== Mical2 [F-actin]-monooxygenase MICAL2, Mus musculus ==

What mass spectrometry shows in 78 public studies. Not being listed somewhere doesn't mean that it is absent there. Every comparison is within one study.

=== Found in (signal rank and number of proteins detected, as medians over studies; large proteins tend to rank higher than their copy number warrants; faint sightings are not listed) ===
  MIN6 cells | #370 of 8300 (1 study)
  cardiac endothelial cells | #600 of 2100 (1 study)
  podocytes | #1200 of 7400 (1 study)
  hepatoma cells | #1400 of 8600 (1 study)
  lung fibroblasts | #1300 of 7100 (1 study)
  thoracic aorta | #1500 of 7900 (1 study)
  Hepa 1-6 cells | #1500 of 7800 (1 study)
  aortic root | #900 of 2400 (1 study)
  subcutaneous adipose tissue | #2000 of 8700 (1 study)
  colon epithelium (Mus musculus with Citrobacter rodentium) | #1700 of 6300 (1 study)
  pericytes | #1600 of 5000 (1 study)
  visceral adipose tissue | #2200 of 8700 (1 study)
  tenocytes | #1900 of 6200 (1 study)
  aorta | #1600 of 4400 (3 studies, 1600 to 2900)
  MEF cells | #1800 of 5100 (1 study)
  cardiac outflow tract | #2400 of 6200 (1 study)
  MH22a cells | #2500 of 6300 (1 study)
  granulosa cells | #1800 of 3200 (1 study)
  brown adipose tissue | #2900 of 7900 (1 study)
  colon epithelial cells | #2900 of 7300 (2 studies, 2200 to 3500)
  C2C12 cells | #2600 of 6100 (2 studies, 2100 to 3200)
  embryonic fibroblasts | #2900 of 6700 (15 studies, middle half 2000 to 3500)
  hepatocytes | #3000 of 7100 (2 studies, 2500 to 3500)
  primary myoblasts | #2400 of 4100 (1 study)
  fibroblasts | #3600 of 7900 (1 study)
  alveolar type 2 cells | #2500 of 3700 (1 study)
  NIH-3T3 cells | #3400 of 6200 (4 studies, 900 to 4700)
  cultured microglia | #3600 of 7000 (1 study)
  cortical GFP-negative cells | #3000 of 4700 (1 study)
  lung | #4200 of 8200 (6 studies, 3600 to 5300)
  gonadal white adipocytes | #4200 of 7600 (1 study)
  intestinal epithelial cells | #4100 of 7300 (1 study)
  cardiomyocytes | #3700 of 5800 (2 studies, 3500 to 3900)
  testis | #4100 of 7200 (2 studies, 3800 to 4500)
  stomach | #4100 of 7100 (1 study)
  C2C12 myotubes | #3700 of 5400 (2 studies, 2600 to 4700)
  muscle stem cells | #4200 of 6900 (1 study)
  large intestine | #4400 of 7300 (1 study)
  cortical astrocytes | #4200 of 6500 (1 study)
  colon | #5600 of 9400 (2 studies, 4400 to 6900)
  pancreatic islets | #5400 of 8500 (2 studies, 5100 to 5700)
  striatum | #5200 of 7800 (1 study)
  glomeruli | #6200 of 9700 (1 study)

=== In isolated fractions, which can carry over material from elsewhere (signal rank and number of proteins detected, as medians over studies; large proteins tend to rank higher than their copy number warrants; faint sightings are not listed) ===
  C2C12 cells, cytoplasm | #1600 of 6900 (1 study)

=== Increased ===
  TLR9 ligand added vs none, in wild-type B cells stimulated with anti-IgM and anti-CD40 — splenic CD23+ B cells from mice, purified and stimulated in vitro — 1.7-fold (n=4)
  TLR9 ligand added vs none, in Rock1 knockout B cells stimulated with anti-IgM and anti-CD40 — splenic CD23+ B cells from mice, purified and stimulated in vitro — 1.5-fold (n=4)
  CYLD-deficient vs wild-type, day 3 of reprogramming — mouse embryonic fibroblasts and early iPSC colonies during reprogramming with Yamanaka factors — 1.9-fold (n=3)
  CYLD-deficient vs wild-type, day 4 of reprogramming — mouse embryonic fibroblasts and early iPSC colonies during reprogramming with Yamanaka factors — 1.6-fold (n=3)
  cardiac-specific Cox10 knockout vs wild type — heart of young mice — 2.4-fold (n=5)
  differentiated enterocyte-like state (Wnt inhibition with IWP-2) vs crypt-like state (Wnt stimulation with CHIR99021) — mini-gut organoids grown from mouse Lgr5+ intestinal stem cells in Matrigel — 3.6-fold (n=3)
  differentiated (Wnt inhibition, IWP-2) vs crypt-like (Wnt stimulation, CHIR99021) — mini-gut organoids grown in Matrigel from mouse Lgr5+ intestinal stem cells — 3.6-fold (n=3)
  low arginine vs normal arginine medium, both with GCN2iB — mouse MBEC4 brain microvascular endothelial cells — 1.5-fold (n=3)
  ERK inhibitor (24 h) vs DMSO — primary myoblasts isolated from mouse gastrocnemius muscle and expanded in culture — 1.8-fold (n=3)

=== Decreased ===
  day 3 vs day 0 of reprogramming, wild-type — mouse embryonic fibroblasts and early iPSC colonies during reprogramming with Yamanaka factors — 3.6-fold (n=3)
  day 3 vs day 0 of reprogramming, CYLD-deficient — mouse embryonic fibroblasts and early iPSC colonies during reprogramming with Yamanaka factors — 2.4-fold (n=3)
  Kdm5b knockout pool vs wild type — immortalized adult-derived mouse microglial (IMG) cells — 1.7-fold (n=3)
  old (20 months) vs young (3 months) — right ventricle of male C57BL/6J mice — 3-fold (n=5)
  imiquimod with vehicle gel vs vehicle gel only — back skin of adult mice — 2.2-fold (n=6)
  NHWD870 (4 mg/kg, 3 weeks) vs untreated — testis of six-week-old male C57 mice — 1.7-fold (n=3)

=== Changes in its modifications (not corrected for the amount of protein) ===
  S515 phosphorylation (Q8BML1): 32 °C vs 37 °C, both in 350 mOsm/l medium — quiescent primary lung fibroblasts from mice, grown to confluence in culture — 2.2-fold lower (n=2)